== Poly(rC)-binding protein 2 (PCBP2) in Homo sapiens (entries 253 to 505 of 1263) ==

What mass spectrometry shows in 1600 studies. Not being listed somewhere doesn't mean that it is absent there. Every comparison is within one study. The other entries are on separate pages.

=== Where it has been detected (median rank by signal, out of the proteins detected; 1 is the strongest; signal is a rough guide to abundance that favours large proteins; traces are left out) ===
TT cells | rank 380 of 8100 (1 study)
lung endothelial cells | rank 390 of 8500 (1 study)
aortic endothelial cells | rank 330 of 6100 (2 studies, 220 to 440)
naive B cells | rank 240 of 3300 (2 studies, 130 to 360)
1321N1 cells | rank 440 of 11000 (1 study)
pluripotent stem cell-derived neurons | rank 270 of 4100 (1 study)
peripheral blood AML blasts | rank 320 of 5500 (1 study)
iPSC-derived midbrain dopaminergic neurons | rank 350 of 6800 (2 studies, 300 to 400)
neural progenitor cells | rank 270 of 4000 (6 studies, 75 to 370)
Mono-Mac-6 cells | rank 330 of 6000 (1 study)
Expi293F cells | rank 250 of 3400 (1 study)
occipital cortex | rank 270 of 3800 (1 study)
Caki-1 cells | rank 150 of 1200 (1 study)
SK-MEL-28 cells | rank 360 of 7000 (2 studies, 210 to 510)
A673 cells | rank 330 of 5900 (2 studies, 140 to 530)
LPS141 cells | rank 360 of 6600 (1 study)
MCF7-TR cells | rank 160 of 1300 (1 study)
BJ fibroblasts | rank 220 of 2500 (1 study)
THP-1 cells | rank 290 of 4400 (20 studies, middle half 170 to 530)
HCC1937 cells | rank 290 of 4100 (1 study)
CaOV3 cells | rank 320 of 5000 (1 study)
H1688 cells | rank 210 of 2200 (1 study)
A549 cells | rank 350 of 6200 (31 studies, middle half 230 to 660)
LUHMES cells | rank 310 of 4700 (2 studies, 98 to 520)
brainstem organoids | rank 250 of 3000 (1 study)
PL-21 cells | rank 340 of 5700 (1 study)
HPDE cells | rank 230 of 2500 (1 study)
PL45 cells | rank 230 of 2500 (1 study)
IGROV1 cells | rank 330 of 5200 (1 study)
A1847 cells | rank 310 of 4400 (1 study)
melanoma | rank 400 of 7300 (3 studies, 220 to 1200)
SiHa cells | rank 180 of 1400 (1 study)
SCC-25 cells | rank 270 of 3300 (1 study)
CD34+ hematopoietic stem/progenitor cells | rank 390 of 7000 (1 study)
CFPAC-1 cells | rank 220 of 2200 (2 studies, 190 to 240)
HPAC cells | rank 230 of 2400 (3 studies, 200 to 290)
cardiac microtissue | rank 270 of 3300 (1 study)
DKFZ-BT66 cells | rank 360 of 5700 (1 study)
peripheral blood leukemia cells | rank 350 of 5600 (3 studies, 290 to 450)
HFFF-TERT fibroblasts (Homo sapiens with human cytomegalovirus) | rank 360 of 5800 (1 study)
SK-HEP-1 cells | rank 280 of 3600 (1 study)
parietal cortex | rank 290 of 3700 (1 study)
hTERT RPE-1 cells | rank 400 of 7100 (3 studies, 74 to 1700)
bone marrow stromal stem cells | rank 290 of 3700 (1 study)
liver sinusoidal endothelial cells | rank 390 of 6800 (1 study)
AsPC-1 cells | rank 300 of 4000 (3 studies, 160 to 470)
MCF10A cells | rank 280 of 3400 (11 studies, middle half 210 to 310)
C3A cells | rank 280 of 3400 (1 study)
MM6 cells | rank 370 of 5900 (1 study)
TEX cells | rank 400 of 6800 (1 study)
CD8+ T cells | rank 230 of 2400 (4 studies, 73 to 460)
OVSAHO cells | rank 340 of 5000 (1 study)
embryonic stem cells | rank 410 of 7100 (6 studies, 200 to 1500)
MDA-MB-231 cells | rank 320 of 4500 (37 studies, middle half 180 to 580)
memory T cells | rank 360 of 5500 (1 study)
MDA-MB-231-LM2 cells | rank 370 of 5600 (1 study)
pancreatic cancer cells | rank 390 of 6300 (3 studies, 220 to 1200)
N/TERT keratinocytes | rank 340 of 4700 (1 study)
KG-1 cells | rank 380 of 6000 (1 study)
cortical neurons | rank 230 of 2200 (1 study)
articular chondrocytes | rank 310 of 4000 (2 studies, 250 to 370)
A431 cells | rank 390 of 6200 (4 studies, 340 to 550)
SK-N-SH cells (Homo sapiens with Severe acute respiratory syndrome coronavirus 2) | rank 340 of 4600 (1 study)
IMR-90 cells | rank 430 of 7500 (1 study)
U2OS cells | rank 350 of 5000 (19 studies, middle half 240 to 660)
Capan-2 cells | rank 250 of 2400 (3 studies, 210 to 860)
HFF-1 cells | rank 350 of 4700 (4 studies, 190 to 450)
HFFF-TERT fibroblasts (Homo sapiens with Human betaherpesvirus 5) | rank 420 of 7000 (2 studies, 200 to 640)
medulla oblongata | rank 270 of 2900 (1 study)
pancreatic stellate cells | rank 330 of 4200 (1 study)
Huh7 cells (Homo sapiens with Poliovirus) | rank 220 of 1800 (1 study)
MM.1S cells | rank 380 of 5600 (8 studies, middle half 140 to 620)
MO3.13 cells | rank 220 of 1800 (4 studies, 91 to 350)
activated CD4+ T cells | rank 300 of 3400 (1 study)
lung tumor | rank 360 of 4700 (5 studies, 140 to 850)
MD55A3 cells | rank 450 of 7700 (1 study)
menstrual blood-derived mesenchymal stem cells | rank 180 of 1300 (1 study)
D283 Med cells | rank 510 of 9600 (1 study)
carotid artery | rank 240 of 2200 (1 study)
primary hepatocytes | rank 360 of 4900 (3 studies, 330 to 870)
LN-229 cells | rank 280 of 2900 (1 study)
cultured cancer cells | rank 480 of 8300 (1 study)
NCI-H292 cells | rank 240 of 2000 (1 study)
HaCaT cells | rank 250 of 2300 (8 studies, middle half 210 to 430)
dental pulp stem cells | rank 340 of 4400 (1 study)
SEM cells | rank 470 of 8100 (1 study)
KG-1a cells | rank 400 of 6000 (1 study)
ME-1 cells | rank 400 of 5800 (1 study)
iPSC-derived astrocytes | rank 440 of 6800 (4 studies, 100 to 1200)
SU.86.86 cells | rank 470 of 7900 (1 study)
MDA-MB-415 cells | rank 340 of 4000 (1 study)
Hs 766T cells | rank 260 of 2400 (2 studies, 180 to 340)
temporal cortex | rank 370 of 4800 (2 studies, 370 to 380)
iPSC-derived neural stem cells (Homo sapiens with Dengue virus) | rank 210 of 1500 (1 study)
anus | rank 270 of 2600 (1 study)
BT-474 cells | rank 420 of 5800 (4 studies, 100 to 840)
SeAx cells | rank 320 of 3500 (1 study)
embryo | rank 190 of 1200 (1 study)
exocrine pancreas | rank 420 of 5800 (2 studies, 390 to 440)
stem cell-derived cerebral organoids | rank 410 of 5600 (1 study)
AML cells | rank 420 of 5800 (4 studies, 80 to 640)
OMM2.5 cells | rank 320 of 3400 (1 study)
naive T cells | rank 400 of 5400 (1 study)
iPSC-derived neural stem cells | rank 210 of 1500 (1 study)
pancreatic β-like cell spheroids | rank 270 of 2400 (1 study)
temporal lobe | rank 340 of 3800 (1 study)
iPSC-derived cardiomyocytes | rank 380 of 4600 (8 studies, middle half 280 to 520)
CD34+ bone marrow cells | rank 360 of 4100 (1 study)
RKO cells | rank 400 of 5200 (7 studies, 220 to 690)
pancreatic ductal adenocarcinoma cells | rank 210 of 1400 (1 study)
thymus | rank 310 of 3100 (1 study)
AC16 cells (Homo sapiens with Severe acute respiratory syndrome coronavirus 2) | rank 370 of 4400 (1 study)
NCI-H1568 cells | rank 470 of 7200 (1 study)
HMEC-1 cells | rank 320 of 3300 (1 study)
prostate tumor xenograft | rank 220 of 1500 (1 study)
A431/CCKBR cells | rank 330 of 3500 (1 study)
HCCLM3 cells | rank 430 of 5800 (1 study)
DKFZ-BT40 cells | rank 420 of 5600 (1 study)
ovary | rank 340 of 3600 (2 studies, 330 to 350)
Mast97 cells | rank 530 of 8700 (1 study)
cortical organoids | rank 390 of 4800 (5 studies, 300 to 2200)
tumor pericytes | rank 420 of 5600 (1 study)
SK-BR-3 cells | rank 420 of 5600 (3 studies, 260 to 560)
fibroblasts (Homo sapiens with human cytomegalovirus) | rank 460 of 6600 (1 study)
HFF-1 cells (Homo sapiens with Human betaherpesvirus 5) | rank 400 of 5100 (1 study)
SiHa cells (Homo sapiens with Human papillomavirus type 16) | rank 360 of 3900 (1 study)
iPSC-derived podocytes | rank 330 of 3400 (1 study)
U937 cells | rank 440 of 5800 (5 studies, 350 to 2300)
RPE1 cells | rank 320 of 3000 (5 studies, 150 to 460)
CD4+ T cells | rank 410 of 5200 (4 studies, 51 to 480)
colon organoids | rank 330 of 3300 (3 studies, 230 to 370)
dermal microvascular endothelial cells | rank 470 of 6700 (2 studies, 130 to 810)
SK-OV-3 cells | rank 360 of 3900 (5 studies, 220 to 1000)
intestinal organoid monolayers (Homo sapiens with microbial community) | rank 460 of 6300 (1 study)
induced regulatory T cells | rank 340 of 3500 (1 study)
MAST109 cells | rank 540 of 8700 (1 study)
Kasumi-1 cells | rank 410 of 5000 (2 studies, 280 to 540)
bone marrow mesenchymal stromal cells | rank 400 of 4800 (2 studies, 370 to 440)
low-grade serous ovarian carcinoma cell lines | rank 430 of 5500 (1 study)
OSU-CLL cells | rank 170 of 840 (1 study)
PC-3 and PC-3M cells | rank 300 of 2600 (1 study)
cardiac organoids | rank 420 of 5200 (2 studies, 230 to 620)
JeKo-1 cells | rank 440 of 5500 (1 study)
HL-60 cells | rank 360 of 3800 (5 studies, 100 to 820)
neural retina | rank 170 of 810 (1 study)
iPS cells | rank 340 of 3400 (5 studies, 140 to 420)
thoracic aorta | rank 490 of 6800 (1 study)
neuroepithelial stem cells | rank 340 of 3200 (1 study)
cardiac fibroblasts | rank 340 of 3200 (2 studies, 220 to 470)
bone marrow stromal cells | rank 320 of 2800 (2 studies, 170 to 470)
SW48 cells | rank 350 of 3400 (1 study)
ovarian carcinoma | rank 400 of 4400 (1 study)
double-positive cells | rank 460 of 5800 (1 study)
frontal cortex | rank 370 of 3700 (5 studies, 260 to 1500)
testis | rank 380 of 3900 (2 studies, 230 to 540)
bronchial epithelial cells (Homo sapiens with Severe acute respiratory syndrome coronavirus 2) | rank 450 of 5400 (1 study)
BT-20 cells | rank 480 of 6000 (2 studies, 300 to 670)
MDA-MB-468 cells | rank 490 of 6200 (4 studies, 230 to 760)
SUM159PT cells | rank 470 of 5600 (5 studies, 35 to 1100)
anterior lens capsule | rank 460 of 5500 (1 study)
high-grade glioma | rank 370 of 3500 (2 studies, 320 to 420)
myotubes | rank 320 of 2500 (3 studies, 290 to 470)
renal proximal tubular epithelial cells (Homo sapiens with BK polyomavirus) | rank 560 of 7500 (1 study)
SKM-1 cells | rank 500 of 6000 (1 study)
bronchial epithelial cells (Homo sapiens with Severe acute respiratory syndrome-related coronavirus) | rank 470 of 5400 (1 study)
blastocyst | rank 490 of 5800 (1 study)
dermal fibroblasts | rank 470 of 5300 (10 studies, middle half 360 to 600)
KCNR cells | rank 600 of 8700 (1 study)
bronchial epithelial cells | rank 390 of 3600 (2 studies, 360 to 410)
urothelial cells | rank 560 of 7500 (1 study)
renal proximal tubular epithelial cells | rank 560 of 7500 (1 study)
WM-266-4 cells | rank 320 of 2500 (1 study)
urothelial cells (Homo sapiens with BK polyomavirus) | rank 560 of 7500 (1 study)
transplanted colon organoids | rank 450 of 4700 (1 study)
prostate cancer organoids | rank 550 of 7100 (1 study)
VL-17A cells | rank 510 of 6100 (1 study)
trophoblast stem cells | rank 470 of 5200 (2 studies, 470 to 480)
BT40 cells | rank 450 of 4600 (1 study)
C1R cells | rank 310 of 2200 (1 study)
OV231 cells | rank 560 of 7200 (1 study)
pancreatic islets | rank 450 of 4700 (3 studies, 260 to 820)
UMRC-2 cells | rank 320 of 2400 (1 study)
enteroids | rank 530 of 6300 (1 study)
vertebra | rank 500 of 5700 (1 study)
UM-UC-3 cells | rank 430 of 4100 (2 studies, 180 to 680)
umbilical vein endothelial cells | rank 430 of 4100 (6 studies, 130 to 510)
HPAF-II cells | rank 410 of 3800 (2 studies, 240 to 580)
retina | rank 430 of 4100 (2 studies, 250 to 600)
paraganglioma | rank 400 of 3500 (1 study)
HK-2 cells (Homo sapiens with Severe acute respiratory syndrome coronavirus 2) | rank 440 of 4300 (1 study)
bone marrow | rank 420 of 3800 (2 studies, 300 to 530)
maternal-fetal contact region | rank 240 of 1200 (1 study)
Hs68 cells | rank 230 of 1200 (1 study)
glioblastoma | rank 400 of 3400 (8 studies, middle half 310 to 600)
iPSC-derived microglia | rank 480 of 4800 (4 studies, 290 to 1700)
DAOY cells | rank 530 of 5900 (2 studies, 53 to 1000)
kidney tubules | rank 490 of 5000 (1 study)
neurons | rank 520 of 5800 (1 study)
NUGC-4 cells | rank 330 of 2300 (1 study)
blood neutrophils | rank 430 of 3900 (8 studies, middle half 380 to 650)
air-liquid interface bronchial epithelial cultures (Homo sapiens with Rhinovirus C) | rank 300 of 1900 (1 study)
pancreas | rank 350 of 2600 (5 studies, 270 to 1400)
iPSC-derived neural stem cells (Homo sapiens with Zika virus) | rank 270 of 1500 (1 study)
glioblastoma tumor | rank 400 of 3100 (1 study)
NLF cells | rank 420 of 3600 (1 study)
brain | rank 480 of 4700 (5 studies, 380 to 720)
786-O cells | rank 290 of 1600 (3 studies, 240 to 930)
small airway | rank 360 of 2600 (1 study)
UPMM3 cells | rank 400 of 3200 (1 study)
mammary epithelial and breast cancer cell lines | rank 470 of 4300 (1 study)
CD8+ T cell clones | rank 380 of 2800 (1 study)
HGEK-16 gingival keratinocytes (Homo sapiens with Aggregatibacter aphrophilus with Aggregatibacter actinomycetemcomitans) | rank 410 of 3300 (1 study)
myoblasts | rank 370 of 2700 (2 studies, 320 to 420)
Huh7 cells (Homo sapiens with Zika virus) | rank 310 of 1800 (1 study)
acute myeloid leukemia cells | rank 470 of 4300 (1 study)
microglia | rank 620 of 7200 (1 study)
cytotrophoblast progenitor cells | rank 390 of 2900 (1 study)
NB4 cells | rank 510 of 4900 (2 studies, 270 to 750)
conventional CD4+ T cells | rank 400 of 3000 (1 study)
451Lu cells | rank 460 of 4000 (1 study)
mesenchymal stem cells | rank 510 of 4800 (4 studies, 330 to 2000)
prostate | rank 370 of 2500 (3 studies, 270 to 450)
monocytes (Homo sapiens with Zika virus) | rank 390 of 2800 (1 study)
cerebral organoids | rank 540 of 5400 (9 studies, middle half 230 to 910)
KURAMOCHI cells | rank 530 of 5100 (1 study)
bone marrow reticulocytes | rank 310 of 1700 (1 study)
motor cortex | rank 410 of 3000 (1 study)
iPSC-derived myoblasts | rank 560 of 5700 (1 study)
medial ganglionic eminence | rank 210 of 760 (1 study)
AMO-1 cells | rank 470 of 3900 (2 studies, 360 to 580)
HEK293T cells (Homo sapiens with Human immunodeficiency virus 2) | rank 210 of 820 (1 study)
thyroid gland | rank 470 of 4000 (3 studies, 270 to 570)
THP-1 cells (Homo sapiens with Mycobacterium marinum) | rank 420 of 3100 (1 study)
monocyte-derived macrophages | rank 490 of 4300 (9 studies, middle half 430 to 770)
C-28/I2 cells | rank 470 of 3800 (1 study)
limbal epithelial stem cells | rank 480 of 4100 (1 study)
HPNE cells | rank 530 of 4900 (1 study)
honeycomb cyst airway | rank 450 of 3500 (1 study)
esophagus | rank 400 of 2800 (6 studies, 300 to 1200)
skeletal muscle myotubes | rank 450 of 3400 (2 studies, 280 to 610)
regulatory T cells | rank 420 of 3100 (1 study)
HGEK-16 gingival keratinocytes (Homo sapiens with Aggregatibacter aphrophilus) | rank 440 of 3300 (1 study)
HLE-B3 cells | rank 520 of 4600 (1 study)
keratinocytes | rank 490 of 4100 (6 studies, 140 to 560)
esophageal epithelium | rank 380 of 2500 (1 study)
THP-1 macrophages | rank 490 of 4000 (10 studies, middle half 370 to 540)
granulosa cells | rank 490 of 4000 (4 studies, 70 to 570)
Huh7 cells (Homo sapiens with Dengue virus) | rank 330 of 1800 (1 study)
skin dermal-epidermal junction | rank 240 of 920 (1 study)
H1944 cells | rank 400 of 2700 (1 study)
retinal pigment epithelium | rank 660 of 7100 (1 study)
differentiated neural progenitor cells | rank 600 of 5900 (1 study)
intestinal organoids | rank 270 of 1200 (2 studies, 170 to 370)